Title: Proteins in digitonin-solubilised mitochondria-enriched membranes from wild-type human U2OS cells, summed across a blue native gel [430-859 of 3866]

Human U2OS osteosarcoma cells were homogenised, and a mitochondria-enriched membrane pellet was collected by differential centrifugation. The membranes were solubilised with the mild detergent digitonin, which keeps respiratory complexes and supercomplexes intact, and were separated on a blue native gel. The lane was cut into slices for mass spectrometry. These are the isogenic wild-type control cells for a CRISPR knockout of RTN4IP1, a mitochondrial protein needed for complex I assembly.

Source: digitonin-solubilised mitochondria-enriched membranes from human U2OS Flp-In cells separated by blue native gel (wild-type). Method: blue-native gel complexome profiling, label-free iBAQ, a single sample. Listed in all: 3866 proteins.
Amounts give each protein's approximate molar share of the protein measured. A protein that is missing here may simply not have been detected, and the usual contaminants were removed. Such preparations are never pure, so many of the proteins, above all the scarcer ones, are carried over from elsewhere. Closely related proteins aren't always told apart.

symbol	abundance (ppm)	known location
MRPL24	470	mitochondrion
MLEC	470	endoplasmic reticulum
CHCHD3	470	mitochondrion and cytoplasm
PSMA3	470	cytoplasm and nucleus
PCNA	470	nucleus
RPS23	470	cytoplasm and cytosol
CSRP1	460	nucleus
RPS6	460	cytoplasm and nucleus
MRPS14	460	mitochondrion
MGST3	460	mitochondrion
RHOA	460	cell membrane and cytoplasm
PSMA4	460	cytoplasm and nucleus
MSN	460	cell membrane and cytoplasm
SPRYD4	460	
AIFM1	460	mitochondrion and cytoplasm
DDX39B	450	nucleus and cytoplasm
FLNB	450	cytoplasm and cell cortex
PSMA2	450	cytoplasm and nucleus
HIGD2A	440	mitochondrion
MRPS35	440	mitochondrion
MRPL18	440	mitochondrion
ALCAM	440	cell membrane and cell projection
DKFZp686J1372	440	
ANXA4	440	zymogen granule membrane
TIMM44	440	mitochondrion
BCAP31	430	endoplasmic reticulum
LAP3	430	cytoplasm
MRPL23	430	mitochondrion
MRPL11	430	mitochondrion
HNRNPU	430	nucleus and chromosome
RDH11	430	endoplasmic reticulum
ATP1B1	420	cell membrane and apical cell membrane
MKKS	420	
PLP2	420	membrane
TOMM5	420	mitochondrion
SLC25A11	420	mitochondrion
RPL26L1/RPL26	420	
RBBP4	420	nucleus and chromosome
MTHFD1	420	cytoplasm
MRPL38	420	mitochondrion
HSDL1	410	mitochondrion
ITGA3	410	cell membrane and cell projection
KPNB1	410	cytoplasm and nucleus
MRPL37	410	mitochondrion
PARK7	410	cell membrane and cytoplasm
EHD1	410	recycling endosome membrane and early endosome membrane
MYDGF	410	secreted and endoplasmic reticulum
SLC25A24	410	mitochondrion
GDI2	400	cytoplasm and membrane
ARL8A	400	late endosome membrane and lysosome
TMEM33	400	endoplasmic reticulum and melanosome
RAC1/RAC3	400	cell membrane and melanosome
RPL35A	400	cytoplasm
KARS1	400	cytoplasm and cytosol
MT-CYB	400	mitochondrion
MRPL21	400	mitochondrion
MRPS16	400	mitochondrion
ATP2A2	400	endoplasmic reticulum and sarcoplasmic reticulum membrane
CAP1	400	cell membrane
HEBP1	400	cytoplasm
CD81	390	cell membrane and basolateral cell membrane
ARF6	390	cytoplasm and cytosol
TRMT10C	390	mitochondrion
MRPL14	390	mitochondrion
MRPL4	390	mitochondrion
CPNE3	390	nucleus and cytoplasm
POLDIP2	380	mitochondrion and nucleus
DHRS4	380	peroxisome and nucleus
DTYMK	380	
PGRMC2	380	membrane and nucleus
FASN	380	cytoplasm and melanosome
ATP1B3	380	apical cell membrane and basolateral cell membrane
UBA1	380	cytoplasm and mitochondrion
H3-3A	380	nucleus and chromosome
L2HGDH	380	mitochondrion
NIPSNAP1	380	mitochondrion
TUBB6	370	cytoplasm and cytoskeleton
NDUFS8	370	mitochondrion
TM9SF3	370	membrane
MRPS9	370	mitochondrion
SLC39A14	370	cell membrane and apical cell membrane
RPL3	370	nucleus and nucleolus
PRMT1	370	nucleus and nucleoplasm
PTRH2	370	mitochondrion
NFU1	370	mitochondrion and cytoplasm
ST13/ST13P4/ST13P5	370	cytoplasm
MRPL32	370	mitochondrion
SRSF5	370	nucleus
SRPRB	360	endoplasmic reticulum
EIF3B	360	cytoplasm and stress granule
PTGES2	360	Golgi and cytoplasm
MTX2	350	mitochondrion
MCAM	350	membrane
TMED4	350	endoplasmic reticulum
ILF2	350	nucleus and nucleolus
MRPS28	350	mitochondrion
CPOX	350	mitochondrion
UBE2I	350	nucleus and cytoplasm
FAM210A	350	membrane and mitochondrion
EIF6	350	cytoplasm and nucleus
PA2G4	350	cytoplasm and nucleus
NDUFB8	350	mitochondrion
RHOG	350	cell membrane
MGST1	350	endoplasmic reticulum and mitochondrion
PPIF	340	mitochondrion
UBE2L3	340	nucleus and cytoplasm
SLC2A1	340	cell membrane and melanosome
PSMB4	340	cytoplasm and nucleus
EIF3F	340	cytoplasm
TM9SF2	340	endosome membrane and Golgi
FEN1	340	nucleus and nucleolus
TIMM23/TIMM23B	340	mitochondrion
RPL34	340	cytoplasm and cytosol
TBRG4	340	mitochondrion
TOMM7	340	mitochondrion
SLC35A4	340	mitochondrion
YWHAH	340	
PTCD3	330	mitochondrion
ACTA1/ACTC1/ACTG2/…	330	cytoplasm and cytoskeleton
SUCLA2	330	mitochondrion
ALDH6A1	330	mitochondrion
ERGIC3	330	endoplasmic reticulum and Golgi
CRYZ	330	cytoplasm
IDH3G	330	mitochondrion
HADH	330	mitochondrion
PPP1CA	330	cytoplasm and nucleus
EIF1	330	cytoplasm
GADD45GIP1	330	mitochondrion and nucleus
ZMPSTE24	330	endoplasmic reticulum and nucleus
TMEM65	330	cell membrane and mitochondrion
LAMP1	330	lysosome and endosome membrane
CCDC51	330	mitochondrion
ACAD9	330	mitochondrion
LMAN1	330	endoplasmic reticulum and Golgi
MRPL16	320	mitochondrion
MRPS17	320	mitochondrion
DECR1	320	mitochondrion
FUS	320	nucleus
H2AZ2/H2AZ1	320	nucleus and chromosome
CNN3	320	
ERP44	320	endoplasmic reticulum
RPS24	320	cytoplasm and nucleus
SLC1A5	320	cell membrane and melanosome
MTHFD1L	320	mitochondrion
RAB14	320	recycling endosome and early endosome membrane
MRPL53	320	mitochondrion
AGPS	320	peroxisome
RANBP1	320	
ALDH4A1	320	mitochondrion
SLC25A1	310	mitochondrion
MRPL13	310	mitochondrion
RAB34	310	cytoplasm and Golgi
EIF3I	310	cytoplasm
HIBCH	310	mitochondrion
RALA	310	cell membrane and cleavage furrow
SMIM20	310	mitochondrion and secreted
SEPTIN11	310	cytoplasm and cytoskeleton
RARS1	310	cytoplasm and cytosol
EIF2S1	310	cytoplasm and stress granule
LETM1	310	mitochondrion
UGGT1	310	endoplasmic reticulum
M6PR	310	lysosome
MICOS13	310	mitochondrion
ATP5MF	310	mitochondrion
HNRNPA0	310	nucleus
PDHA1	310	mitochondrion
HSPA1B/HSPA1A	310	cytoplasm and cytoskeleton
IARS1	310	cytoplasm and cytosol
ALYREF	310	nucleus and cytoplasm
RPL5	300	cytoplasm and nucleus
MRPS6	300	mitochondrion
COX7C	300	mitochondrion
GOT1	300	cytoplasm
RAP2C/RAP2A	300	cytoplasm and recycling endosome membrane
MRPS2	300	mitochondrion
TFAM	300	mitochondrion
DYNLL2	300	cytoplasm and cytoskeleton
PTBP1	300	nucleus
RHOT2	300	mitochondrion
CMC1	300	mitochondrion
EEF1B2	300	
MTHFD2	290	mitochondrion
COTL1	290	cytoplasm and cytoskeleton
CD44	290	cell membrane and cell projection
SOD1	290	cytoplasm and nucleus
ACOT13	290	cytoplasm and cytosol
LYZ	290	secreted
STMN1	290	cytoplasm and cytoskeleton
DARS1	290	cytoplasm and cytosol
PLEC	290	cytoplasm and cytoskeleton
GFM1	290	mitochondrion
ABAT	290	mitochondrion
GARS1	290	cytoplasm and cell projection
TACO1	280	mitochondrion
TSFM	280	mitochondrion
ABCB7	280	mitochondrion
ARPC4	280	cytoplasm and cytoskeleton
MRPS33	280	mitochondrion
LPCAT3	280	endoplasmic reticulum
MRPS30	280	mitochondrion
CAVIN1	280	membrane and caveola
UQCC2	280	mitochondrion
CHCHD2/CHCHD2P9	280	nucleus and mitochondrion
SPCS2	280	endoplasmic reticulum
CLPP	280	mitochondrion
NDUFS7	280	mitochondrion
SRSF2	280	nucleus and nucleoplasm
FADS2	280	endoplasmic reticulum
EIF3A	270	cytoplasm
MRPS24	270	mitochondrion
SRSF3	270	nucleus and cytoplasm
SSR1	270	endoplasmic reticulum
MCU	270	mitochondrion
MRPS12	270	mitochondrion
NME3	270	mitochondrion and cytoplasm
RAB18	270	endoplasmic reticulum and Golgi
ATIC	270	cytoplasm and cytosol
COQ9	270	mitochondrion
PCBP2	270	nucleus and cytoplasm
RUVBL1	270	nucleus and nucleoplasm
PSMB2	270	cytoplasm and nucleus
TUBB2B/TUBB2A	270	cytoplasm and cytoskeleton
SIGMAR1	270	nucleus and cytoplasmic vesicle
CSE1L	270	cytoplasm and nucleus
CRTAP	270	secreted and extracellular space
HSPH1	270	cytoplasm
FAU	270	cytoplasm and nucleus
ETHE1	270	cytoplasm and nucleus
TMEM43	270	endoplasmic reticulum and nucleus
CYRIB	260	membrane and mitochondrion
MMUT	260	mitochondrion and cytoplasm
TMEM256	260	membrane
UFM1	260	nucleus and cytoplasm
DPM1	260	endoplasmic reticulum
ISOC2	260	cytoplasm and nucleus
BCAT2	260	mitochondrion
CAPNS1	260	cytoplasm and cell membrane
HNRNPH1	260	nucleus and nucleoplasm
RUVBL2	260	nucleus and nucleoplasm
MRPL9	250	mitochondrion
MYL12A/MYL12B	250	
CBX3	250	nucleus
MRPS10	250	mitochondrion
HLA-B	250	cell membrane and endoplasmic reticulum
ARL6IP5	250	endoplasmic reticulum and cell membrane
LAMTOR4	250	lysosome
EIF2S3/EIF2S3B	250	cytoplasm and cytosol
MPC2	250	mitochondrion
PSMC3	250	cytoplasm and nucleus
SAR1A	250	endoplasmic reticulum and Golgi
TUBA1A	250	cytoplasm and cytoskeleton
EIF4H	250	cytoplasm and perinuclear region
TLN1	250	cell projection and ruffle membrane
RBM3	250	nucleus and cytoplasm
ERLIN1	250	endoplasmic reticulum
TPT1	250	cytoplasm
SPCS3	250	endoplasmic reticulum
MRPS5	250	mitochondrion
ALDH9A1	240	cytoplasm and cytosol
PSMC4	240	cytoplasm and nucleus
CHCHD6	240	mitochondrion
EPRS1	240	cytoplasm and cytosol
P4HA2	240	endoplasmic reticulum
PTCD1	240	mitochondrion
PET100	240	membrane and mitochondrion
MT-ND5	240	mitochondrion
GATC	240	mitochondrion
SCCPDH	240	
TYMS	240	nucleus and cytoplasm
APEX1	240	nucleus and nucleolus
PSMB3	240	cytoplasm and nucleus
EEF1A2	240	endoplasmic reticulum
USO1	240	cytoplasm and cytosol
POR	240	endoplasmic reticulum
PSMC1	240	cytoplasm and nucleus
YES1	230	cell membrane and cytoplasm
LYRM4	230	mitochondrion and nucleus
NDUFAF2	230	mitochondrion
PEX14	230	peroxisome
FIS1	230	mitochondrion and peroxisome
NDUFA3	230	mitochondrion
ATP5MJ	230	mitochondrion
MCCC2	230	mitochondrion
MRPS11	230	mitochondrion
ACOT9	230	mitochondrion
SRSF1	230	cytoplasm and nucleus
TMEM126A	230	mitochondrion
CD151	230	cell membrane
ACADSB	230	mitochondrion
TIMM17B	230	mitochondrion
MPDU1	230	membrane
VAPB	230	endoplasmic reticulum
GALNT2	230	Golgi and secreted
DHRS7	230	endoplasmic reticulum
TM9SF4	230	membrane and Golgi
AFG3L2	230	mitochondrion
ACTR3	230	cytoplasm and cytoskeleton
ANP32B	230	nucleus and cytoplasm
RPL32	230	cytoplasm
HSDL2	220	peroxisome and mitochondrion
CTSD	220	lysosome and melanosome
AIMP1	220	nucleus and cytoplasm
MRPL46	220	mitochondrion
P4HA1	220	endoplasmic reticulum
DHODH	220	mitochondrion
TSN	220	cytoplasm and nucleus
OSTC	220	endoplasmic reticulum and membrane
PSME2	220	
RPL23	220	cytoplasm
UQCRH	220	mitochondrion
IKBIP	220	endoplasmic reticulum
NUTF2	220	cytoplasm and cytosol
ACSL3	210	mitochondrion and peroxisome
AGK	210	mitochondrion
RPL10	210	cytoplasm
EMC2	210	endoplasmic reticulum
ANP32E	210	cytoplasm and nucleus
ANXA11	210	cytoplasm and melanosome
TOMM6	210	mitochondrion
MGME1	210	mitochondrion
TIMM29	210	mitochondrion
PSMD2	210	
EIF3L	210	cytoplasm
PDPR	210	mitochondrion
MRPL20	210	mitochondrion
RPL28	210	cytoplasm
TECR	210	endoplasmic reticulum
SSB	210	nucleus
ILF3	210	nucleus and nucleolus
SRI	210	cytoplasm and sarcoplasmic reticulum membrane
UBE2N	210	nucleus and cytoplasm
MRPL55	210	mitochondrion
BCL2L13	210	mitochondrion and nucleus
GLG1	210	Golgi and cytoplasm
PSMD11	210	nucleus and cytoplasm
DERL1	210	endoplasmic reticulum
MRPL40	210	mitochondrion
SDHC	210	mitochondrion
NAPA	200	cell membrane
PHGDH	200	
CISD2	200	endoplasmic reticulum and mitochondrion
HLA-A	200	cell membrane and endoplasmic reticulum
NDUFB7	200	mitochondrion
MAPRE1	200	cytoplasm and cytoskeleton
CLU	200	secreted and cytoplasm
COASY	200	cytoplasm and mitochondrion
DDX1	200	nucleus and cytoplasm
AIMP2	200	cytoplasm and cytosol
RPS21	200	cytoplasm and cytosol
GSTK1	200	peroxisome
GSTZ1	200	cytoplasm
DNAJC8	200	nucleus
PEX11B	200	peroxisome
LARS2	200	mitochondrion
MRPL45	200	mitochondrion
HNRNPL	200	nucleus and nucleoplasm
HNRNPA3	200	nucleus
MRPL39	200	mitochondrion
GDAP1	200	mitochondrion and cytoplasm
HDHD5	200	
LMAN2	200	endoplasmic reticulum and Golgi
PCYOX1	200	lysosome
CHCHD1	200	mitochondrion and nucleus
NCLN	200	endoplasmic reticulum
TPP1	200	lysosome and melanosome
NDUFB2	200	mitochondrion
ACADS	190	mitochondrion
G6PD	190	cytoplasm and cytosol
EPB41L3	190	
LBR	190	nucleus and endoplasmic reticulum
ARF5	190	Golgi and cytoplasm
QARS1	190	cytoplasm and cytosol
WDR1	190	cytoplasm and cytoskeleton
ACTR2	190	cytoplasm and cytoskeleton
RAB13	190	cell membrane and cytoplasmic vesicle membrane
IQGAP1	190	cell membrane and nucleus
IDH2	190	mitochondrion
PDCD6IP	190	cytoplasm and cytosol
MIX23	190	
NNMT	190	cytoplasm
PSMB7	190	cytoplasm and nucleus
TMEM167A	190	Golgi
HSD17B12	190	endoplasmic reticulum
NIPSNAP3A	190	cytoplasm and cytosol
SAMM50	190	mitochondrion and cytoplasm
PSMC6	190	cytoplasm and nucleus
MRPS31	190	mitochondrion
MRPL19	190	mitochondrion
CHORDC1	190	
SPR	190	cytoplasm
PSMC2	190	cytoplasm
B2M	190	secreted and cell surface
DHX30	180	cytoplasm and mitochondrion
SRP14	180	cytoplasm
DDX5	180	nucleus and nucleolus
NDUFAB1	180	mitochondrion
PSMC5	180	cytoplasm and nucleus
REXO2	180	mitochondrion and cytoplasm
DYNC1H1	180	cytoplasm and cytoskeleton
DNAJB11	180	endoplasmic reticulum
PABPC1	180	cytoplasm and stress granule
CERS2	180	endoplasmic reticulum
RER1	180	Golgi
SLC25A22	180	mitochondrion
YIPF5	180	endoplasmic reticulum and Golgi
UGP2	180	cytoplasm
MRPS18A	180	mitochondrion
MRPL3	180	mitochondrion
CNN2	180	
WDR77	180	nucleus and cytoplasm
RPL36AL/RPL36A	180	cytoplasm
RMDN1	180	cytoplasm and cytoskeleton
NARS2	180	mitochondrion
PSMD6	180	
PDCD6	180	endoplasmic reticulum and cytoplasmic vesicle
ACSL4	180	mitochondrion and peroxisome
CMC2	170	mitochondrion
STEAP3	170	endosome membrane
STT3B	170	endoplasmic reticulum
PLOD2	170	
CTSZ	170	lysosome
MYADM	170	membrane
MBOAT7	170	endoplasmic reticulum
ELOB	170	nucleus
HK1	170	mitochondrion and cytoplasm
BCL2L1	170	mitochondrion and cytoplasmic vesicle
IPO5	170	cytoplasm and nucleus
GMFB	170	
BLVRB	170	cytoplasm
SKP1	170	